## pdeI – Probable cyclic di-GMP phosphodiesterase PdeI, Escherichia coli

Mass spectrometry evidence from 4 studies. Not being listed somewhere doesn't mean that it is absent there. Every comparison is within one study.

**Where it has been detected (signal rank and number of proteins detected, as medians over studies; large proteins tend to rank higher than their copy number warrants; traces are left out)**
  cultured cells (Escherichia coli with Escherichia virus T7); no. 1700 of 2700 (1 study)

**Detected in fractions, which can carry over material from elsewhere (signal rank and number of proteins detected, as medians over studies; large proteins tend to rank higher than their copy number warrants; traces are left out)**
  cultured cells, membrane vesicles, gradient fraction 3; no. 300 of 1600 (1 study)
  cultured cells, membrane vesicles, gradient fraction 4; no. 330 of 2000 (1 study)
  cultured cells, membrane vesicles, gradient fraction 5; no. 370 of 2000 (1 study)
  cultured cells, membrane vesicles, gradient fraction 6; no. 420 of 2000 (1 study)
  cultured cells, protein aggregates; no. 520 of 2400 (1 study)
  cultured cells, membranes; no. 500 of 2000 (1 study)
  cultured cells, membrane vesicles, gradient fraction 7; no. 520 of 2000 (1 study)

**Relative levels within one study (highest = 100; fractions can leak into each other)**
  fractions of cultured cells: membrane vesicles, gradient fraction 4 100, membrane vesicles, gradient fraction 3 95, membrane vesicles, gradient fraction 5 82, membrane vesicles, gradient fraction 6 67, down to membrane vesicles 34

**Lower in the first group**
  editing-deficient IleRS vs wild-type IleRS, both with clpB deletion and valine added [Escherichia coli K-12 cells]: quantified only in wt Val (n=4)
  valine added vs no addition, editing-deficient IleRS [Escherichia coli K-12 cells]: quantified only in ed blank (n=4)
  norvaline added vs no addition, editing-deficient IleRS [Escherichia coli K-12 cells]: quantified only in ed blank (n=4)
  tolC ybjP double deletion vs wild type, stationary phase [Escherichia coli BW25113 cells grown in Mueller Hinton broth, stationary phase]: 1.6× (n=3)